Title: Chlamydomonas reinhardtii CHLRE_05g234637v5 (Uncharacterized protein)

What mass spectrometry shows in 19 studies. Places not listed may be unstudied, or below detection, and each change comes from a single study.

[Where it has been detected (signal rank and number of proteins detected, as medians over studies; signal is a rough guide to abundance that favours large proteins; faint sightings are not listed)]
cultured cells; no. 230 of 2700 (16 studies, middle half 120 to 320)

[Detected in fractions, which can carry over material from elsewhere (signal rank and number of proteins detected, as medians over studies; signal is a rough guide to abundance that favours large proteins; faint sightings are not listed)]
culture medium; no. 100 of 450 (1 study)
cultured cells, membranes; no. 220 of 1800 (1 study)
cultured cells, thylakoids; no. 280 of 2200 (1 study)

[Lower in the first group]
Chlamydomonas reinhardtii CC-4349 cells grown photoautotrophically; very low CO2 (24 h) vs high CO2, in wild type: 1.5-fold (n=6)